Omd, Osteomodulin, Rattus norvegicus

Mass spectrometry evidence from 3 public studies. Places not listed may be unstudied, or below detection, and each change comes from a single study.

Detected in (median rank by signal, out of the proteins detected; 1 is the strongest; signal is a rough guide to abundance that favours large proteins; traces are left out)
* periodontal ligament	no. 120 of 190 (1 study)
* cochlea	no. 1000 of 2000 (1 study)

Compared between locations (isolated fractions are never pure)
* femoral bone tissue of rats | defect callus with scaffold vs contralateral bone, non-diabetic rats, 21 days | 3.2-fold lower (n=4)
* femoral bone tissue of rats | defect callus with scaffold vs contralateral bone, diabetic rats, 21 days | 2.2-fold lower (n=4)